CTHT_0013540, Uncharacterized protein, Chaetomium thermophilum [G0S1G7]

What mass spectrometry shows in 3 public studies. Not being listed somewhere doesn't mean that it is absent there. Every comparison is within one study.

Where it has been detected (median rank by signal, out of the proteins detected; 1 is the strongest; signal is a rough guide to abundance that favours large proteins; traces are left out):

  cultured cells — #1200 of 5000 (1 study)
  mycelium — #1300 of 3700 (1 study)

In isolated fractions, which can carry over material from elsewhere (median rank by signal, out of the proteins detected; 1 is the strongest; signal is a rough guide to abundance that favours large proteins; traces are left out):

  cultured cells, high-molecular-weight SEC fractions — #680 of 3000 (1 study)